Title: uap1l1 (UDP-N-acetylhexosamine pyrophosphorylase-like protein 1 isoform X1) in Salmo salar [A0A1S3M5Z1]

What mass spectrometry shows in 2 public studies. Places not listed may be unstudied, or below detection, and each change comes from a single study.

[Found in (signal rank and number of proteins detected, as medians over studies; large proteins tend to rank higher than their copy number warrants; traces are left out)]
* skin mucus: no. 400 of 860 (1 study)
* pituitary gland: no. 3100 of 9400 (1 study)
* telencephalon: no. 4100 of 9700 (1 study)
* medulla oblongata: no. 5300 of 9100 (1 study)
* cerebellum: no. 5700 of 9300 (1 study)
* optic tectum: no. 6000 of 9400 (1 study)